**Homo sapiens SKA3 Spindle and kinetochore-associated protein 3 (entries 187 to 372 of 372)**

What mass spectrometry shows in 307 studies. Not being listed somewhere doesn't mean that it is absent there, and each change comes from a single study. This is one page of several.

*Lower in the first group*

* human A549 lung adenocarcinoma cells | bleomycin (60 ug/mL, 72 h) vs DMSO control | quantified only in DMSO control (n=5)
* differentiated polarized monolayers of human ARPE-19 cells | LPS (24 h) vs untreated | 1.5x (n=3)
* 10-week cortical organoids differentiated from human induced pluripotent stem cells vs human induced pluripotent stem cells (UCLiOO017-A-1 line) | cortical organoids (IDMA medium) vs undifferentiated iPSCs | quantified only in iPSC (n=3)
* human neural stem cells differentiated in culture for 14 days vs human neural stem cells in culture | 14 days of differentiation (PBS) vs undifferentiated | 2.6x (n=3)
* human DLD-1 colorectal cancer cells | WEHI-092 (10 µM, 6 h) vs DMSO | 1.8x (n=5)
* human DLD-1 colorectal adenocarcinoma cells | WEHI-092 (6 h) vs DMSO | 1.8x (n=5)
* embryoid bodies differentiated from human hi12 iPSCs vs human hi12 induced pluripotent stem cells | embryoid bodies vs iPSCs | 1.5x (n=3)
* embryoid bodies differentiated from human H9 embryonic stem cells vs human H9 embryonic stem cells | embryoid body differentiation vs undifferentiated stem cells | 1.5x (n=3)
* embryoid bodies differentiated from human HS980 embryonic stem cells vs human HS980 embryonic stem cells | embryoid body differentiation vs undifferentiated stem cells | 1.9x (n=3)
* FACS-sorted erythroid cells from in vitro differentiation of human CD34+ hematopoietic stem and progenitor cells | orthochromatic stage vs polychromatophilic stage | 3x (n=4)
* patient-derived GNS166 glioma stem cells cultured as adherent neural stem cell cultures | 5 µM FRB44 vs untreated | 3.3x (n=4)
* human HCC827 lung adenocarcinoma cells | gefitinib-resistant HCC827/GR vs parental HCC827 | quantified only in HCC827 parental (n=3)
* human HCT116 cells with auxin-inducible degron-tagged UPF1 | auxin-induced UPF1 depletion (24 h) vs DMSO | 1.6x (n=4)
* human HEK293 cells | BI03058451 (1 µM, 24 h) vs DMSO | 1.4x (n=3)
* human HEK293 cells | cycloheximide (100 µg/ml, 24 h) vs DMSO | 1.3x (n=3)
* human HEK293 cells | CC-885 (1 µM, 24 h) vs DMSO | 1.4x (n=3)
* human HEK293T cells | chronic heat stress 39 °C for 4 days vs 37 °C, wild type | 1.9x (n=3)
* human HEK293T cells | chronic heat stress 39 °C for 1 day vs 37 °C, Hsp90α knockout | 1.6x (n=3)
* human HEK293T cells | chronic heat stress 39 °C for 4 days vs 37 °C, Hsp90α knockout | 2.2x (n=3)
* human HEK293T cells | chronic heat stress 39 °C for 1 day vs 37 °C, Hsp90β knockout | 1.6x (n=3)
* human HEK293T cells | chronic heat stress 39 °C for 4 days vs 37 °C, Hsp90β knockout | 1.8x (n=3)
* human HL-60 acute myeloid leukemia cells | venetoclax-azacitidine resistant subline vs parental | 2.1x (n=4)
* human HMC3 microglial cells | Torin2 (24 h) vs DMSO | 1.6x (n=3)
* human HT-1080 fibrosarcoma cells | RSL3 vs vehicle (DMSO) | 1.4x (n=3)
* human HT29 colorectal cancer cells | PHD2 and GSTP1 double knockout vs control | 2.8x (n=3)
* human Huh7 cells | 10 µM DUBTAC A1 (48 h) vs DMSO | 2.4x (n=3)
* NP-40-insoluble fraction of human IMR90 lung fibroblasts | replicative senescent vs proliferative | 2.7x (n=4)
* NP-40-insoluble fraction of human IMR90 lung fibroblasts | replicative senescent vs proliferative, both ATP-supplemented | 2.9x (n=4)
* NP-40-soluble fraction of human IMR90 lung fibroblasts | replicative senescent vs proliferative | 2.7x (n=4)
* NP-40-soluble fraction of human IMR90 lung fibroblasts | replicative senescent vs proliferative, both ATP-supplemented | 2.9x (n=4)
* total lysate of human IMR90 lung fibroblasts | replicative senescent vs proliferative | 3x (n=4)
* proliferative early-passage human IMR90 lung fibroblasts | Inflachromene (5 days) vs untreated | quantified only in untreated (n=3)
* proliferative early-passage human IMR90 lung fibroblasts | DMAG-17 (3 days) vs untreated | 1.8x (n=3)
* proliferative early-passage human IMR90 lung fibroblasts | serum starvation (0.01% FBS, 1 day) vs complete medium | 14x (n=3)
* proliferative early-passage human IMR90 lung fibroblasts | hydrogen peroxide (2 h, lysed 24 h later) vs untreated | 3x (n=3)
* human IMR90 lung fibroblasts | replicative senescence vs proliferative cells | 2x (n=4)
* induced hepatocytes differentiated from human iPSCs in culture vs human induced pluripotent stem cells | induced hepatocytes vs iPSCs, both control | quantified only in iPSC control (n=5)
* human hiPSC-derived Ngn2-induced neurons vs human hiPSCs | Ngn2-induced neurons (18 days) vs hiPSCs | 5.7x (n=2)
* H9 human embryonic stem cells differentiating into induced neurons by NGN2 induction | day 2 vs day 0 of neuronal differentiation | 1.7x (n=2)
* H9 human embryonic stem cells differentiating into induced neurons by NGN2 induction | day 4 vs day 0 of neuronal differentiation | 3x (n=2)
* H9 human embryonic stem cells differentiating into induced neurons by NGN2 induction | day 6 vs day 0 of neuronal differentiation | 3.2x (n=2)
* H9 human embryonic stem cells differentiating into induced neurons by NGN2 induction | day 8 vs day 0 of neuronal differentiation | 4.5x (n=2); this study has 2 more such comparisons
* human iPSC-derived NGN2-induced glial-free excitatory neurons (igNeurons) differentiated from iPSCs | 9 days of differentiation vs undifferentiated iPSCs | 18x (n=3)
* human iPSC-derived cells carrying doxycycline-inducible NGN2, cultured feeder-free | day 7 of neuronal induction vs undifferentiated iPSCs | quantified only in iPSC (n=3)
* human iPSC-derived cardiomyocytes | day 60 vs day 5 of maturation, wild type | quantified only in WT day 5 (n=3)
* human iPSC-derived cardiomyocytes | day 60 vs day 5 of maturation, cTnC D65A mutant | 7.8x (n=3)
* human NGN3-inducible iPSC-derived neurons (NGN3m line) differentiated in culture | day 3 vs day 0 of doxycycline-induced NGN3 differentiation | 3x (n=3)
* human NGN3-inducible iPSC-derived neurons (NGN3m line) differentiated in culture | day 5 vs day 0 of doxycycline-induced NGN3 differentiation | 25x (n=3)
* human NGN3-inducible iPSC-derived neurons (NGN3m line) differentiated in culture | day 5 vs day 3 of doxycycline-induced NGN3 differentiation | 8.3x (n=3)
* human Ff-I01 iPSCs differentiated into hepatocyte-like cells in 2D culture | day 4 of differentiation vs day 0 iPSCs | 2.8x (n=2)
* human Ff-I01 iPSCs differentiated into hepatocyte-like cells in 2D culture | day 7 of differentiation vs day 0 iPSCs | 4.5x (n=3)
* human Ff-I01 iPSCs differentiated into hepatocyte-like cells in 2D culture | day 9 of differentiation vs day 0 iPSCs | 5.6x (n=3)
* human Ff-I01 iPSCs differentiated into hepatocyte-like cells in 2D culture | day 11 of differentiation vs day 0 iPSCs | 6.7x (n=3); this study has 3 more such comparisons
* human Jurkat T cells | C646 (20 µM) vs DMSO | quantified only in DMSO (n=3)
* human K029A melanoma cells | pitavastatin (24 h) vs DMSO, in BRAF-inhibitor resistant cells | 2.2x (n=3)
* chronically BRAF-inhibitor adapted human K029A melanoma cells | pitavastatin (24 h) vs DMSO, in LacZ-expressing cells | 1.7x (n=3)
* human K562 cells with SNORD98 gene inactivated | PMA vs untreated, in SNORD98-inactivated cells | 2x (n=4)
* human K562 cells with SNORD91A gene inactivated | PMA vs untreated, in SNORD91A-inactivated cells | quantified only in SNORD91A KO untreated (n=4)
* human K562 chronic myeloid leukemia cells and their imatinib-resistant derivative ImR | imatinib-resistant ImR vs parental K562, both drug-free | 1.5x (n=4)
* immortalized human KM155C25 skeletal muscle satellite cells | differentiation day 1 (24 h) vs proliferating myoblasts (day -1) | 1.8x (n=3)
* immortalized human KM155C25 skeletal muscle satellite cells | differentiation day 2 (48 h) vs proliferating myoblasts (day -1) | 2.7x (n=3)
* immortalized human KM155C25 skeletal muscle satellite cells | differentiation day 3 (72 h) vs proliferating myoblasts (day -1) | 2.5x (n=3)
* immortalized human KM155C25 skeletal muscle satellite cells | differentiation day 4 (96 h) vs proliferating myoblasts (day -1) | 2.5x (n=3)
* human LNCaP cells grown in charcoal-stripped serum medium | 10 nM R1881 vs ethanol vehicle | quantified only in vehicle (n=3)
* human LNCaP cells | compound T (48 h) vs DMSO | 2.3x (n=3)
* human LUHMES cells differentiated towards neurons in culture | day 15 of differentiation vs day 0, wild type | quantified only in WT day 0 (n=3)
* human MCF7 breast cancer cells | STARD7 shRNA knockdown vs control shRNA | quantified only in control (n=3)
* human MDA-MB-231 breast cancer cells | CD44 siRNA knockdown vs control | 1.4x (n=3)
* human MDA-MB-231 breast cancer cells | palbociclib (7 days) vs DMSO, in serum-containing medium | 4x (n=2)
* human MDA-MB-231 breast cancer cells | palbociclib (7 days) vs DMSO, serum-free medium for the last 24 h | 2.9x (n=3)
* human MDA-MB-231 breast cancer cells | WEHI-092 (6 h) vs DMSO | 1.6x (n=5)
* Mel-167 circulating melanoma tumor cell line with doxycycline-inducible CTTN shRNA | doxycycline-induced CTTN knockdown vs uninduced | 4.5x (n=3)
* human MIA PaCa-2 pancreatic cancer cells | JPH203 vs untreated | 1.4x (n=3)
* human MM.1S multiple myeloma cells | palbociclib (24 h) vs DMSO | 1.4x (n=2)
* human MM.1S multiple myeloma cells | YKL-06-102 (24 h) vs DMSO | 1.4x (n=2)
* human MM.1S multiple myeloma cells | E14 (1 µM, 18 h) vs DMSO | 2.1x (n=4)
* human MOLM-14 acute myeloid leukemia cells | 100 nM crenolanib vs DMSO control | 2.4x (n=3)
* human MOLM-14 acute myeloid leukemia cells | crenolanib plus HPI-1 combination vs DMSO control | 1.8x (n=3)
* human NB1 neuroblastoma cells | ALKAL2 with lorlatinib vs ALKAL2 alone, 24 h | 2.1x (n=2)
* human NCI-H1944 lung adenocarcinoma cells | IFN-γ (48 h) vs no IFN-γ, both with PTP4A1 siRNA | 1.5x (n=3)
* human OMM2.5 uveal melanoma cells expressing Cas9 with a doxycycline-inducible CDS2 sgRNA | doxycycline-induced CDS2 knockout vs DMSO vehicle | 2.1x (n=3)
* human PANC-1 pancreatic cancer cells | PRLX-93936 (500 nM, 10 h) vs DMSO | 1.8x (n=3)
* human PANC-1 pancreatic cancer cells | RMC-7977 (24 h) vs DMSO | 2x (n=3)
* human PANC-1 pancreatic cancer cells | RMC-7977 (168 h) vs DMSO | 2.6x (n=3)
* human pancreatic ductal adenocarcinoma cells | sotorasib (5 days) vs DMSO | 2.1x (n=3)
* pancreatic cells differentiated in vitro from human embryonic stem cell line HUES8 | day 59 duct-like organoids vs day 13 pancreatic progenitors | 2x (n=3)
* human PaTu-8902 pancreatic cancer cells | 5 uM brequinar (7 days) vs DMSO | 1.3x (n=3)
* human PaTu-8988T pancreatic cancer cells | 5 uM brequinar (24 h) vs DMSO | 1.5x (n=3)
* human PC3 cells | compound T (48 h) vs DMSO | 3.3x (n=3)
* human SH-SY5Y neuroblastoma cells | FT671 vs DMSO, undifferentiated | 5.8x (n=3)
* human SH-SY5Y neuroblastoma cells | retinoic acid in 10% FBS for 6 days vs undifferentiated | 2.9x (n=3)
* human SH-SY5Y neuroblastoma cells | retinoic acid then retinoic acid plus TPA in 10% FBS for 6 days vs undifferentiated | 5x (n=3)
* human SH-SY5Y neuroblastoma cells | differentiation for 10 days vs undifferentiated, wild type | quantified only in WT undifferentiated (n=3)
* human SU-DHL-6 diffuse large B cell lymphoma cells | DOT1L inhibitor plus EZH2 inhibitor vs DMSO | 1.7x (n=4)
* human SW1222 colorectal cancer cells | hypoxia vs normoxia, both at pH 6.4 | 4.2x (n=3)
* human SW1222 colorectal cancer cells | acidic pH 6.4 vs pH 7.4, both in hypoxia | 3.7x (n=3)
* human SW620 colorectal adenocarcinoma cells vs human SW480 colorectal adenocarcinoma cells | SW620 vs SW480 cells | 1.4x (n=3)
* human naive pluripotent stem cells differentiated in 2D culture toward trophectoderm | 2% DMSO vs N2B27 medium without DMSO | 2.1x
* human U2OS osteosarcoma cells | Nutlin-3a (24 h) vs DMSO, in parental cells | 2.9x (n=10)
* human U2OS osteosarcoma cells | Nutlin-3a (24 h) vs DMSO, in RFX7 knock-out cells | 1.9x (n=10)
* human U2OS cells | EL133 vs DMSO | 1.7x (n=4)
* human U2OS cells | Bardoxolone vs DMSO | 1.8x (n=4)
* human VL-17A cells (HepG2 derivative overexpressing alcohol dehydrogenase and CYP2E1) | 100 mM ethanol for 48 h vs untreated | 2.1x (n=5)
* human WERI-RB1 retinoblastoma cells | etoposide-resistant WERI-ETOR vs parental WERI-RB1 | 2.3x (n=5)

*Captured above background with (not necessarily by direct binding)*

* streptavidin pull-downs of biotinylated proteins from human cells with doxycycline-inducible TurboID fusions | RAF1 catalytic domain-TurboID vs GFP-TurboID, both in full medium | 2.3x (n=3)
* streptavidin pull-downs of biotinylated proteins from human cells with doxycycline-inducible TurboID fusions | RAF1 catalytic domain-TurboID vs GFP-TurboID, both amino acid starved for 30 min | 2.5x (n=3)
* streptavidin pull-downs of biotinylated proteins from human HAP1 cells | TurboID-PARP7 pull-down vs parental cells without TurboID | quantified only in TurboID-PARP7 (n=3)
* streptavidin pull-downs of biotinylated proteins from human HEK293 Flp-In T-REx cells carrying BirA*-FLAG-HDLBP | BirA*-FLAG-HDLBP induced (doxycycline) vs uninduced, both with biotin | quantified only in HDLBP BioID (n=2)
* streptavidin pull-downs of biotinylated proteins from human HEK293 Flp-In T-REx cells expressing FLAG-TurboID constructs | RNPS1 C-terminal deletion-TurboID vs NLS-TurboID control | quantified only in RNPS1 DelC (n=4)
* streptavidin pull-downs of biotinylated proteins from human HEK293 Flp-In T-REx cells expressing FLAG-TurboID constructs | RNPS1 RRM-TurboID vs NLS-TurboID control | quantified only in RNPS1 RRM (n=4)
* streptavidin pull-downs of biotinylated proteins from human Flp-In T-REx HEK293 cells | TurboID-SCAPER pull-down vs untagged cells, both with combretastatin A4 | 2.2x (n=2)
* streptavidin pull-downs of biotinylated proteins from human HEK293 DPP9 knockout Flp-In T-REx cells | HA-miniTurboID-DPP9 pull-down vs DPP9 knockout cells without bait | quantified only in mTB-DPP9 bait (n=3)
* streptavidin pull-downs of biotinylated proteins from human HEK293 DPP9 knockout Flp-In T-REx cells | HA-miniTurboID-DPP9 S730A pull-down vs cells without bait, both with thapsigargin | quantified only in mTB-DPP9 S730A bait (n=2)
* anti-FLAG pull-downs from human HEK293T cells | FLAG-SCRIB pull-down vs control pull-down | quantified only in SCRIB bait (n=9)
* streptavidin pull-downs from human HEK293T cells transiently expressing BirA* fusion proteins | BirA*-LSD1 pull-down vs BirA*-NLS | 3x (n=3)
* streptavidin pull-downs from human HEK293T cells transiently expressing BirA* fusion proteins | HDAC1-BirA* pull-down vs BirA*-NLS | 2.4x (n=3)
* streptavidin pull-downs from human HEK293T cells transiently expressing BirA* fusion proteins | BirA*-PHF21A pull-down vs BirA*-NLS | 4.1x (n=3)
* streptavidin pull-downs from human HEK293T (Flp-In T-REx 293) cells with tetracycline-induced expression of the biotin ligase BirA*, grown with biotin | PSMA4-BirA* pull-down vs BirA* alone | 3x (n=4)
* streptavidin pull-downs from human HEK293T (Flp-In T-REx 293) cells with tetracycline-induced expression of the biotin ligase BirA*, grown with biotin | PSMC2-BirA* pull-down vs BirA* alone | 8.3x (n=4)
* streptavidin pull-downs of biotinylated proteins from human HEK-293T cells transduced with lentiviral constructs | TurboID::SQSTM1 pull-down vs TurboID alone | 2.5x (n=4)
* BioID2 streptavidin pull-downs from human HEK293T cells | BioID2-LRRK2 pull-down vs BioID2 tag alone | 9.2x (n=9)
* anti-FLAG pull-downs from human HEK293T cells | NUDT5-FLAG pull-down vs GFP-3xFLAG alone | 24x (n=2)
* anti-FLAG pull-downs from human HEK293T cells | NUDT5-3xFlag pull-down vs untagged control pull-down | 290x (n=3, technical repeats)
* anti-FLAG pull-downs from human HEK293T cells | NUDT5 Y74F-3xFlag pull-down vs untagged control pull-down | 190x (n=3, technical repeats)
* streptavidin pull-downs of biotinylated proteins from human Jurkat T cells | Kv1.3-TurboID fusion pull-down vs non-TurboID control pull-down | quantified only in Kv1.3-TurboID (n=3)
* streptavidin pull-downs of biotin-labelled proteins from MALT1-knockout Jurkat cells reconstituted with UltraID constructs | UltraID-MALT1 wild type vs UltraID-P2A-MALT1 control | quantified only in UltraID-MALT1 wt (n=3)
* streptavidin BioID pull-downs from human LX-2 hepatic stellate cells | BirA-TAZ pull-down vs BirA empty | 2.5x (n=3)

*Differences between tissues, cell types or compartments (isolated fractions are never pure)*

* Homo sapiens | fibroblasts vs iPSCs | 5.6x lower (n=3)
* Homo sapiens | foreskin fibroblasts vs H9 embryonic stem cells | 2.3x lower (n=3)
* Homo sapiens | foreskin fibroblasts vs HS980 embryonic stem cells | 2.6x lower (n=3)
* Homo sapiens | HepG2 cells vs PH5CH hepatocytes | 40x lower (n=3)
* Homo sapiens | HT-29 cells vs iPSCs | 3x lower (n=3)
* Homo sapiens | RKO cells vs iPSCs | 1.8x lower (n=3)

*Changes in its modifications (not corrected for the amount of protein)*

* K10 acetylation (Q8IX90): human JJN3 multiple myeloma cells | KANSL2 knockout vs wild type | 1.4x lower (n=4)
* S110 phosphorylation (Q8IX90): human 5637 bladder cancer cells | hypoxia and glucose deprivation vs normoxia and glucose-replete | quantified only in 5637 normoxia (n=3)
* S110 phosphorylation (Q8IX90): human cardiac myocytes (HCM) in culture | 10% serum (10 min) vs untreated | 1.7x higher (n=4)
* S110 phosphorylation (Q8IX90): human DLD-1 cells | 10% serum (10 min) vs untreated | 1.5x higher (n=4)
* S110 phosphorylation (Q8IX90): human Jurkat T cells | activation for 6 h vs unstimulated | 4.8x higher (n=3)
* S110 phosphorylation (Q8IX90): human SU-DHL-4 cells | additional 10% serum (10 min) vs untreated | 1.9x higher (n=4)
* S110 phosphorylation (Q8IX90): human SW-480 colorectal adenocarcinoma cells | LB-100 (4 µM, 12 h) vs untreated | 2.3x higher (n=4)
* S119 phosphorylation (Q8IX90): human ACHN kidney cancer cells with RICTOR shRNA | ionizing irradiation vs not irradiated, RICTOR knockdown | 6.8x higher (n=4)
* S119 phosphorylation (Q8IX90): human NCI-H358 lung cancer cells | MRTX1257 (24 h) vs DMSO | 3.8x lower (n=4)
* S119 phosphorylation (Q8IX90): human Jurkat T cells | activation for 6 h vs unstimulated | 4.1x higher (n=3)
* S119 phosphorylation (Q8IX90): human Jurkat T cells | activation for 18 h vs unstimulated | 2.4x higher (n=3)
* S119 phosphorylation (Q8IX90): human MIA PaCa-2 pancreatic cancer cells | MRTX1257 (24 h) vs DMSO | 1.3x lower (n=4)
* S119 phosphorylation (Q8IX90): human RPE-1 retinal pigment epithelial cells | DYRK1A(WT)-SFB overexpression vs parental | 5.9x lower (n=4)
* S119 phosphorylation (Q8IX90): human RPE-1 retinal pigment epithelial cells | kinase-dead DYRK1A(K188R)-SFB vs wild-type DYRK1A-SFB overexpression | 6.5x higher (n=4)
* S119 phosphorylation (Q8IX90): human pluripotent stem cells differentiating into cerebral organoids | 8 days vs 0 min of differentiation | 1.5x lower (n=4)
* S124 phosphorylation (Q8IX90): human BL-2 Burkitt lymphoma cells | 30 min anti-IgM stimulation vs unstimulated, both with DMSO solvent | 1.6x higher (n=2)
* S152 phosphorylation (Q8IX90): human BL-2 Burkitt lymphoma cells | 30 min anti-IgM stimulation vs unstimulated, both with DMSO solvent | 1.5x higher (n=2)
* S152 phosphorylation (Q8IX90): human Jurkat T cells | activation for 6 h vs unstimulated | 2.7x higher (n=3)
* S152 phosphorylation (Q8IX90): human Jurkat T cells | activation for 18 h vs unstimulated | 2.3x higher (n=3)
* S152 phosphorylation (Q8IX90): human MIA PaCa-2 cells | 10% serum (10 min) vs untreated | 3.3x lower (n=4)
* S152 phosphorylation (Q8IX90): human OE19 oesophageal adenocarcinoma cells | lapatinib (24 h) vs DMSO | 2.1x lower (n=3)
* S152 phosphorylation (Q8IX90): human pluripotent stem cells differentiating into cerebral organoids | 8 days vs 0 min of differentiation | 1.4x lower (n=4)
* S155 phosphorylation (Q8IX90): human BL-2 Burkitt lymphoma cells | 30 min anti-IgM stimulation vs unstimulated, both with DMSO solvent | 1.6x higher (n=2)
* S155 phosphorylation (Q8IX90): human DLD-1 cells | 10% serum (10 min) vs untreated | 1.7x higher (n=4)
* S155 phosphorylation (Q8IX90): FACS-sorted erythroid cells from in vitro differentiation of human CD34+ hematopoietic stem and progenitor cells | orthochromatic stage vs polychromatophilic stage | 2.1x lower (n=4)
* S155 phosphorylation (Q8IX90): human NCI-H358 lung cancer cells | MRTX1257 (24 h) vs DMSO | 1.9x lower (n=4)
* S155 phosphorylation (Q8IX90): human NCI-H358 lung cancer cells | MRTX1257 (72 h) vs DMSO | 1.6x lower (n=4)
* S155 phosphorylation (Q8IX90): human Jurkat T cells | activation for 15 min vs unstimulated | 1.8x higher (n=3)
* S155 phosphorylation (Q8IX90): human Jurkat T cells | activation for 6 h vs unstimulated | 2x higher (n=3)
* S155 phosphorylation (Q8IX90): human Jurkat T cells | activation for 18 h vs unstimulated | 1.8x higher (n=3)
* S155 phosphorylation (Q8IX90): human OE19 oesophageal adenocarcinoma cells | lapatinib (24 h) vs DMSO | 2.2x lower (n=3)
* S155 phosphorylation (Q8IX90): human RPE1 epithelial cells | DYRK1B-SFB overexpression (doxycycline, 36 h) vs DYRK1B control line | 3.1x lower (n=2)
* S155 phosphorylation (Q8IX90): human RPE-1 retinal pigment epithelial cells | DYRK1A(WT)-SFB overexpression vs parental | 3.2x lower (n=4)
* S155 phosphorylation (Q8IX90): human RPE-1 retinal pigment epithelial cells | kinase-dead DYRK1A(K188R)-SFB vs wild-type DYRK1A-SFB overexpression | 5.4x higher (n=4)
* S155 phosphorylation (Q8IX90): human SW837 colorectal cancer cells | MRTX1257 (24 h) vs DMSO | 1.6x lower (n=4)
* S283 phosphorylation (Q8IX90): human BL-2 Burkitt lymphoma cells | 30 min anti-IgM stimulation vs unstimulated, both with DMSO solvent | 2.4x lower (n=2)
* S283 phosphorylation (Q8IX90): human PANC-1 pancreatic carcinoma cells | vvDD-IL2 vaccinia virus infection vs mock | 1.5x lower (n=4)
* S313 phosphorylation (Q8IX90): human BL-2 Burkitt lymphoma cells | 30 min anti-IgM stimulation vs unstimulated, both with DMSO solvent | 1.3x higher (n=2)
* S313 phosphorylation (Q8IX90): human DLD-1 cells | 10% serum (10 min) vs untreated | 4.3x higher (n=4)
* S317 phosphorylation (Q8IX90): human HaCaT cells | 10% serum (10 min) vs untreated | 9.8x higher (n=4)
* S317 phosphorylation (Q8IX90): human RPE-1 retinal pigment epithelial cells | DYRK1A(WT)-SFB overexpression vs parental | 3x lower (n=4)
* S317 phosphorylation (Q8IX90): human RPE-1 retinal pigment epithelial cells | kinase-dead DYRK1A(K188R)-SFB vs wild-type DYRK1A-SFB overexpression | 3.4x higher (n=4)
* S317 phosphorylation (Q8IX90): human SU-DHL-4 cells | additional 10% serum (10 min) vs untreated | 63x higher (n=4)
* S318 phosphorylation (Q8IX90): human RPE-1 retinal pigment epithelial cells | kinase-dead DYRK1A(K188R)-SFB vs wild-type DYRK1A-SFB overexpression | 1.7x higher (n=4)
* T190 phosphorylation (Q8IX90): human MIA PaCa-2 pancreatic cancer cells | MRTX1257 (24 h) vs DMSO | 1.5x lower (n=4)
* T217 phosphorylation (Q8IX90): human A549 cells | HBSS starvation (1 h) vs fed DMEM | 2.5x lower (n=6)
* T217 phosphorylation (Q8IX90): human BL-2 Burkitt lymphoma cells | 30 min anti-IgM stimulation vs unstimulated, both with DMSO solvent | 1.9x lower (n=2)
* T265 phosphorylation (Q8IX90): human BL-2 Burkitt lymphoma cells | 30 min anti-IgM stimulation vs unstimulated, both with DMSO solvent | 1.6x lower (n=2)
* T265 phosphorylation (Q8IX90): human pancreatic ductal adenocarcinoma cells | copanlisib plus subasumstat (24 h) vs vehicle control (24 h) | 2.3x lower (n=3)
* T360 phosphorylation (Q8IX90): human BT-474 cells | 10% serum (10 min) vs untreated | 1.8x higher (n=4)
* T384 phosphorylation (Q8IX90): human pluripotent stem cells differentiating into cerebral organoids | 4 days vs 0 min of differentiation | 1.4x lower (n=4)
* Y280 phosphorylation (Q8IX90): human BL-2 Burkitt lymphoma cells | 30 min anti-IgM stimulation vs unstimulated, both with DMSO solvent | 2.6x higher (n=2)
* Y310 phosphotyrosine (Q8IX90): human TMD8 lymphoma cells expressing BTK | pirtobrutinib vs DMSO in wild-type BTK cells | 1.4x higher (n=2)